# Acyl-CoA dehydrogenase long chain (ACADL), Cavia porcellus

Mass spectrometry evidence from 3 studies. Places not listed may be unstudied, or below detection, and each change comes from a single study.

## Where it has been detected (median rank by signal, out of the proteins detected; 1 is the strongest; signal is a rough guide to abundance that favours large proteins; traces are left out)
• choroid	rank 770 of 6700 (1 study)
• sclera	rank 760 of 6100 (1 study)
• cochlea	rank 480 of 1300 (1 study)
• retina	rank 3400 of 6600 (1 study)

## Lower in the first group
• left ventricle free wall of guinea pig hearts; aortic constriction plus isoproterenol heart failure vs sham control: 1.3-fold (n=4)